Title: EIF2A (Eukaryotic translation initiation factor 2A), Gallus gallus

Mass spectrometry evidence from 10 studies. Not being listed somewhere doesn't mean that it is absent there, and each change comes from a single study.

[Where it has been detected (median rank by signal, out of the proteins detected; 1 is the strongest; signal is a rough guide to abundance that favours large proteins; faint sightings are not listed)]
• bursa of Fabricius (Gallus gallus with Reticuloendotheliosis virus)	rank 630 of 5600 (1 study)
• DT40 cells	rank 760 of 5100 (2 studies, 670 to 860)
• embryonic fibroblasts	rank 660 of 2300 (1 study)
• liver	rank 1200 of 5300 (1 study)
• midbrain	rank 1300 of 5800 (1 study)
• brain	rank 1600 of 6300 (1 study)
• chondrogenic micromass culture	rank 1700 of 5900 (1 study)
• DF-1 cells	rank 1300 of 2800 (1 study)
• DF-1 cells (Gallus gallus with Infectious bursal disease virus)	rank 1600 of 2900 (1 study)

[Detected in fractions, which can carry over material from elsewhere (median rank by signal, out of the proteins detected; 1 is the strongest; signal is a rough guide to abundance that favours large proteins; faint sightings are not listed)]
• DT40 cells, chromatin	rank 1700 of 5700 (1 study)

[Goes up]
• day 15 vs day 1 of chondrogenic culture — chondrogenic micromass cultures from chicken embryonic limb bud chondroprogenitor cells — 1.9× (n=3)
• day 6 vs day 1 of chondrogenic culture — chondrogenic micromass cultures from chicken embryonic limb bud chondroprogenitor cells — 1.7× (n=3)

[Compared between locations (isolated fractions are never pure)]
• migrasomes (collagen) vs cell body — Gallus gallus embryo cells — 1.3× lower (n=3)